Clostridioides difficile CD630_02790 (Pyridoxamine 5'-phosphate oxidase family protein)

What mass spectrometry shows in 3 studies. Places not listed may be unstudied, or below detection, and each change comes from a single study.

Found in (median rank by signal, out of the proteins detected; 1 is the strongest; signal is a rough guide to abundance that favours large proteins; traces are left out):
cultured cells	no. 650 of 1600 (3 studies, 520 to 1000)
cultured cells (Clostridioides difficile with Agathobacter rectalis)	no. 790 of 1700 (1 study)

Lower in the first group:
co-culture with Agathobacter rectalis vs mono-culture, in Clostridioides difficile 630 grown anaerobically in mGAM medium: 1.9× (n=4)